# Haspin Serine/threonine-protein kinase haspin, Mus musculus [Q9Z0R0]

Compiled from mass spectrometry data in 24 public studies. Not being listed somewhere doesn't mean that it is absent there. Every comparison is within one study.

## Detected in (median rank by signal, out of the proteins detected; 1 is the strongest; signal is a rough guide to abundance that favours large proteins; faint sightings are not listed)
- KP-1 cells	no. 1600 of 3600 (1 study)
- Hepa 1-6 cells	no. 2400 of 7800 (1 study)
- bone marrow inflammatory monocytes	no. 3300 of 6700 (1 study)
- ML-1 cells	no. 3800 of 7100 (1 study)
- B cells	no. 4000 of 7500 (1 study)
- MutuDC cells	no. 4200 of 6400 (1 study)
- NIH-3T3 cells	no. 4400 of 6800 (1 study)
- CD8+ T cells	no. 4600 of 7200 (2 studies, 4200 to 5000)
- embryonic stem cells	no. 4700 of 7200 (4 studies, 3100 to 5500)
- blood progenitor cells	no. 5100 of 8300 (1 study)
- round spermatids	no. 4700 of 7000 (1 study)
- Th2 cells	no. 4800 of 7100 (1 study)
- embryonic fibroblasts	no. 5400 of 7700 (1 study)

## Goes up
- B cells purified from lymph nodes of adult C57BL/6 mice; anti-CD40 + IL-4 (40 h) vs naive: quantified only in CD40 + IL-4 (n=3)
- B cells purified from lymph nodes of adult C57BL/6 mice; anti-IgM + anti-CD40 + IL-4 (40 h) vs naive: quantified only in IgM + CD40 + IL-4 (n=3)
- B cells purified from lymph nodes of adult C57BL/6 mice; anti-IgM + IL-4 (40 h) vs naive: quantified only in IgM + IL-4 (n=3)
- CD8+ T cells from wild-type mice; CD3/CD28 stimulation for 48 h vs not stimulated, Foxk1 knockout: quantified only in KO 48 h (n=4)
- EpCAM+ colonic epithelial cells sorted from distal colon of C57BL/6 mice; wild-type C. rodentium-attached cells (6 dpi) vs uninfected: 1.8x (n=3)
- EpCAM+ colonic epithelial cells sorted from distal colon of C57BL/6 mice; CRM12 C. rodentium-attached cells (6 dpi) vs uninfected: 1.9x (n=3)
- mouse embryonic fibroblasts and early iPSC colonies during reprogramming with Yamanaka factors; CYLD-deficient vs wild-type, day 4 of reprogramming: 3x (n=3)
- sorted male germ cells from mouse testis; early diplotene vs late pachytene spermatocytes: 2.7x (n=3)

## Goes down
- in vitro activated cytotoxic T lymphocytes from mouse, maintained in IL-2; Usp30 knockout vs wild type, IL-2 maintained: 1.7x (n=4)
- mouse EPP2 pancreatic cancer cells with doxycycline-induced Cas9; 50 nM rapamycin (40 h) vs DMSO in Ctu1 knockout cells: 1.6x (n=5)
- mouse Hepa1-6 hepatoma cells; 6-AN/Cys@ZIF-8 (24 h) vs untreated: 1.7x (n=4)

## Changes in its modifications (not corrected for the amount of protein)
- S255 phosphorylation (Q9Z0R0): mouse Ba/F3 pro-B cells expressing JAK2 V617F; Ybx1 shRNA knockdown vs non-targeting shRNA: 2.4x lower (n=4)
- S255 phosphorylation (Q9Z0R0): ULK1/ULK2 double knockout mouse embryonic fibroblasts; HBSS starvation (1 h) vs fed DMEM, in ULK1-re-expressing cells: 2.1x lower (n=5)